Title: Breast carcinoma-amplified sequence 4 (BCAS4) in Homo sapiens

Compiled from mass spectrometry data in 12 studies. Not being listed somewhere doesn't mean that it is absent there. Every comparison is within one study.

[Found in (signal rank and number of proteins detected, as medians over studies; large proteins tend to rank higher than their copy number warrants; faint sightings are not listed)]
* MRC-5 cells	#3900 of 5900 (1 study)
* MRC-5 cells (Homo sapiens with Simian adenovirus Y25 with Severe acute respiratory syndrome coronavirus 2)	#3900 of 5900 (1 study)
* HMy2.C1R cells	#5200 of 7700 (1 study)
* HMC3 cells	#5400 of 8200 (1 study)
* PANC-1 cells	#5600 of 8500 (2 studies, 5400 to 5800)

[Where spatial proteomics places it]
* cytosol	NCI-H727 cells

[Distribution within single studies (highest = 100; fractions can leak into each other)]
* HCC1419 cells 100, T47D cells 79, CAL-51 cells 59, MDA-MB-157 cells 58, down to SUM149PT cells 37
* Kasumi-10 cells 100, KOPN-8 cells 88, MN-60 cells 77, TANOUE cells 67, down to MOLT-14 cells 17

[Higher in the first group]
* MG132 vs DMSO in cysteine-free medium [human HEK293T cells]: quantified only in MG132 cys-free (n=4)
* 8 uM Bortezomib (4 h) vs untreated, proliferative cells [human IMR90 lung fibroblasts]: 1.9× (n=4)
* 8 uM Bortezomib (4 h) vs untreated, senescent cells [human IMR90 lung fibroblasts]: 1.8× (n=4)

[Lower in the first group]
* embryoid body differentiation vs undifferentiated stem cells [embryoid bodies differentiated from human HS980 embryonic stem cells vs human HS980 embryonic stem cells]: 1.4× (n=3)
* DOT1L inhibitor plus EZH2 inhibitor vs DMSO [human OCI-Ly18 diffuse large B cell lymphoma cells]: 2.5× (n=4)